DEAD/DEAH box RNA helicase (NCU01857), Neurospora crassa

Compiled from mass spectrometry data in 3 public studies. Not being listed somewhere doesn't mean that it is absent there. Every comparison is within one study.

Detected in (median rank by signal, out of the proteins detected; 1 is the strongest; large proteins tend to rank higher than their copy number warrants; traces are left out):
conidia — rank 870 of 3600 (1 study)
mycelium — rank 950 of 3600 (1 study)
cultured cells — rank 1600 of 3200 (2 studies, 1400 to 1700)